MYOM2, Myomesin-2 in Homo sapiens

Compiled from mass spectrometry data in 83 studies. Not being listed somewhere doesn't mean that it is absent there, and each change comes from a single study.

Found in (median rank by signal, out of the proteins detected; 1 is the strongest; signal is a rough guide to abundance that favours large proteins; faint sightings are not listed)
- left atrial appendage | #12 of 2200 (1 study)
- right atrium | #35 of 5200 (2 studies, 27 to 43)
- skeletal muscle fibers | #25 of 2200 (7 studies, 17 to 80)
- heart left ventricle | #32 of 3100 (5 studies, 21 to 98)
- type 2 skeletal muscle fibers | #30 of 1900 (1 study)
- left atrium | #52 of 5300 (1 study)
- type 1 skeletal muscle fibers | #37 of 1900 (1 study)
- muscle-tendon tissue | #48 of 3000 (1 study)
- skeletal muscle | #42 of 2000 (16 studies, middle half 30 to 58)
- soleus muscle | #66 of 4700 (2 studies, 44 to 89)
- left ventricle | #95 of 5000 (5 studies, 23 to 310)
- myocardium | #100 of 2800 (1 study)
- interventricular septum | #150 of 5400 (1 study)
- heart | #120 of 2800 (5 studies, 76 to 250)
- right atrial appendage | #160 of 3900 (1 study)
- right ventricle myocardium | #300 of 2600 (1 study)
- anus | #300 of 2600 (1 study)
- oral squamous cell carcinoma | #420 of 4600 (1 study)
- left ventricle myocardium | #420 of 2700 (3 studies, 42 to 520)
- skeletal muscle interstitial fluid | #170 of 380 (1 study)
- tonsil | #540 of 2200 (1 study)
- mitral valve | #560 of 1900 (2 studies, 420 to 690)
- midbrain organoids | #1200 of 6300 (1 study)
- stem cell-derived cardiomyocyte aggregates | #1200 of 4000 (1 study)
- Ewing sarcoma xenograft tumors (Homo sapiens with Mus musculus) | #1600 of 5600 (1 study)
- surgical drain fluid | #1000 of 1700 (1 study)
- decidua | #1100 of 1900 (1 study)
- stratum corneum | #1600 of 3500 (1 study)
- Ewing sarcoma cells | #2600 of 7300 (1 study)
- cardiac organoids | #2300 of 5200 (2 studies, 1900 to 2600)
- A673 cells | #2800 of 5900 (2 studies, 1300 to 4300)
- MM.1S cells | #3500 of 7600 (2 studies, 2400 to 4700)
- iPSC-derived cardioids | #2800 of 4600 (1 study)
- head and neck squamous cell carcinoma tumor | #4100 of 9200 (1 study)
- vertebra bone marrow | #3400 of 5400 (1 study)
- mammary xenograft tumor (Homo sapiens with Mus musculus) | #4300 of 8100 (1 study)
- pelvis | #3700 of 5400 (1 study)
- iPSC-derived cardiomyocytes | #3900 of 6000 (3 studies, 1300 to 3900)
- HEK293 cells | #4800 of 8700 (2 studies, 3600 to 6100)
- Huh7 cells | #6700 of 11000 (1 study)

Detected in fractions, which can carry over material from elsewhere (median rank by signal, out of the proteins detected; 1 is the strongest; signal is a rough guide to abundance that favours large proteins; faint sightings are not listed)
- skeletal muscle, mitochondria-enriched fraction | #54 of 1100 (1 study)
- left ventricle, extracellular matrix | #23 of 190 (1 study)

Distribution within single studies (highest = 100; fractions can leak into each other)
- pleura cancer cell lines 100, liver cancer cell lines 85, thyroid cancer cells 33
- MOLT-13 cells 100, Kasumi-9 cells 89, REH cells 54, LC4-1 cells 40, down to COG-LL-394h cells 6

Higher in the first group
- testosterone, follistatin and myokine cocktail combined vs untreated [human embryonic stem cell-derived skeletal muscle myotubes (GENEA016 line) differentiated in culture]: 4.1-fold (n=3)
- follistatin vs untreated [human embryonic stem cell-derived skeletal muscle myotubes (GENEA016 line) differentiated in culture]: 4.8-fold (n=3)
- differentiation day 2 (48 h) vs proliferating myoblasts (day -1) [immortalized human KM155C25 skeletal muscle satellite cells]: 1.4-fold (n=3)
- differentiation day 3 (72 h) vs proliferating myoblasts (day -1) [immortalized human KM155C25 skeletal muscle satellite cells]: 3.1-fold (n=3)
- differentiation day 4 (96 h) vs proliferating myoblasts (day -1) [immortalized human KM155C25 skeletal muscle satellite cells]: 4.5-fold (n=3)
- IGF1 supplementation vs none, day 5 of differentiation [primary human myotubes differentiated in culture from skeletal muscle myoblasts in serum-free medium]: 5.5-fold (n=4)
- IGF1 supplementation vs none, day 7 of differentiation [primary human myotubes differentiated in culture from skeletal muscle myoblasts in serum-free medium]: 4.7-fold (n=4)
- IGF1 supplementation vs none, day 8 of differentiation [primary human myotubes differentiated in culture from skeletal muscle myoblasts in serum-free medium]: 5.2-fold (n=4)
- IGF1 supplementation vs none, day 9 of differentiation [primary human myotubes differentiated in culture from skeletal muscle myoblasts in serum-free medium]: 8.9-fold (n=4); this study has 2 more such comparisons

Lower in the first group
- INCB054329 vs vehicle in DSP-corrected organoids [human pluripotent stem cell-derived cardiac organoids (DM-matured) with corrected DSP gene]: 1.6-fold (n=4)
- doxycycline-induced AFG3L2 E408Q vs uninduced (DMSO) [human HEK cells with inducible His-tagged AFG3L2]: 2.3-fold (n=5)
- doxycycline-induced SPG7 E409Q vs uninduced (DMSO) [human HEK cells with inducible His-tagged SPG7]: 2.6-fold (n=5)
- HFrEF with right ventricular dysfunction vs non-failing donor hearts [right ventricular myocardium of human hearts]: 2.1-fold (n=10)

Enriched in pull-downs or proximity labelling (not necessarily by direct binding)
- Kv1.3-TurboID fusion pull-down vs non-TurboID control pull-down [streptavidin pull-downs of biotinylated proteins from human Jurkat T cells]: quantified only in Kv1.3-TurboID (n=3)

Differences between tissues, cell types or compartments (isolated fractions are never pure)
- skull vs pelvis [Homo sapiens]: 2.2-fold higher (n=15)

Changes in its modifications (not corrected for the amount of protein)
- K100 ubiquitylation (GlyGly on lysine) (P54296): atrial fibrillation vs sinus rhythm [left atrial appendage tissue of patients undergoing cardiac valve surgery]: 2.9-fold lower (n=3)
- K125 ubiquitylation (GlyGly on lysine) (P54296): atrial fibrillation vs sinus rhythm [left atrial appendage tissue of patients undergoing cardiac valve surgery]: 1.7-fold lower (n=3)
- K128 ubiquitylation (GlyGly on lysine) (P54296): atrial fibrillation vs sinus rhythm [left atrial appendage tissue of patients undergoing cardiac valve surgery]: 2.1-fold lower (n=3)
- K1309 ubiquitylation (GlyGly on lysine) (P54296): atrial fibrillation vs sinus rhythm [left atrial appendage tissue of patients undergoing cardiac valve surgery]: 1.8-fold lower (n=3)
- K1452 ubiquitylation (GlyGly on lysine) (P54296): atrial fibrillation vs sinus rhythm [left atrial appendage tissue of patients undergoing cardiac valve surgery]: 1.7-fold lower (n=3)
- K1454 ubiquitylation (GlyGly on lysine) (P54296): atrial fibrillation vs sinus rhythm [left atrial appendage tissue of patients undergoing cardiac valve surgery]: 2.3-fold lower (n=3)
- K35 ubiquitylation (GlyGly on lysine) (P54296): atrial fibrillation vs sinus rhythm [left atrial appendage tissue of patients undergoing cardiac valve surgery]: 2.7-fold lower (n=3)
- K441 ubiquitylation (GlyGly on lysine) (P54296): atrial fibrillation vs sinus rhythm [left atrial appendage tissue of patients undergoing cardiac valve surgery]: 1.5-fold lower (n=3)
- K579 ubiquitylation (GlyGly on lysine) (P54296): atrial fibrillation vs sinus rhythm [left atrial appendage tissue of patients undergoing cardiac valve surgery]: 1.8-fold lower (n=3)
- K625 ubiquitylation (GlyGly on lysine) (P54296): atrial fibrillation vs sinus rhythm [left atrial appendage tissue of patients undergoing cardiac valve surgery]: 1.7-fold lower (n=3)
- K735 ubiquitylation (GlyGly on lysine) (P54296): atrial fibrillation vs sinus rhythm [left atrial appendage tissue of patients undergoing cardiac valve surgery]: 1.8-fold lower (n=3)
- K873 ubiquitylation (GlyGly on lysine) (P54296): atrial fibrillation vs sinus rhythm [left atrial appendage tissue of patients undergoing cardiac valve surgery]: 1.9-fold lower (n=3)
- K881 ubiquitylation (GlyGly on lysine) (P54296): atrial fibrillation vs sinus rhythm [left atrial appendage tissue of patients undergoing cardiac valve surgery]: 1.7-fold lower (n=3)
- K966 ubiquitylation (GlyGly on lysine) (P54296): atrial fibrillation vs sinus rhythm [left atrial appendage tissue of patients undergoing cardiac valve surgery]: 2-fold lower (n=3)
- S59 phosphorylation (P54296): advanced heart failure vs non-failing control [left ventricle myocardium of adult humans]: 4-fold lower (n=8)
- S76 phosphorylation (P54296): advanced heart failure vs non-failing control [left ventricle myocardium of adult humans]: 2.5-fold lower (n=8)